== Caenorhabditis elegans CELE_F52E1.14 – ZP domain-containing protein ==

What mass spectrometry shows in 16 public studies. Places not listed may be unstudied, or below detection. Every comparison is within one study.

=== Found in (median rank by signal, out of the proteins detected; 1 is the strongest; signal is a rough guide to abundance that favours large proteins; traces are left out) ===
• whole body: #1300 of 5100 (5 studies, 650 to 1500)
• whole animal: #1100 of 3300 (2 studies, 860 to 1400)
• whole organism: #1900 of 4100 (4 studies, 1100 to 2400)
• young adult: #3100 of 5200 (2 studies, 2900 to 3400)

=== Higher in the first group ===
• adult day 5 vs adult day 1 — single whole adult Caenorhabditis elegans worms — 1.8-fold (n=11)
• UV-B (60 mJ/cm2, 6 h) vs mock treatment — whole L1 larvae of Caenorhabditis elegans (wild type N2) — 5.9-fold (n=5)
• UV-B (60 mJ/cm2, 6 h) vs mock treatment — whole L1 larvae of Caenorhabditis elegans lin-52(n771) mutants — 7.2-fold (n=5)
• L3 larvae (exiting dauer) vs dauer larvae — whole daf-2(e1370) mutant Caenorhabditis elegans larvae — quantified only in L3 larva (n=3)
• day 5 vs day 1 of adulthood, wild type — whole adult C. elegans worms — 7.7-fold (n=4)

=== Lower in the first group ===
• ncl-1 RNAi vs control RNAi at adult day 2 — whole adult Caenorhabditis elegans worms fed E. coli HT115 — 2.2-fold (n=5)
• adult day 12 vs adult day 2, both control RNAi — whole adult Caenorhabditis elegans worms fed E. coli HT115 — 1.7-fold (n=5)